DG 18:1_24:4

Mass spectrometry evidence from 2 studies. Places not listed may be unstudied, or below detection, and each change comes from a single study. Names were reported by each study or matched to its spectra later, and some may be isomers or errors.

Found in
- Abram cells (Canis lupus familiaris)  1 study
- CML6M cells (Canis lupus familiaris)  1 study
- CMT12 cells (Canis lupus familiaris)  1 study
- CMT27 cells (Canis lupus familiaris)  1 study
- D17 cells (Canis lupus familiaris)  1 study
- DH82 cells (Canis lupus familiaris)  1 study
- Gracie cells (Canis lupus familiaris)  1 study
- Nike cells (Canis lupus familiaris)  1 study
- OS24 cells (Canis lupus familiaris)  1 study
- PARKS cells (Canis lupus familiaris)  1 study
- Yamane cells (Canis lupus familiaris)  1 study
- liver (Mus musculus)  1 study
- liver tumor (Mus musculus)  1 study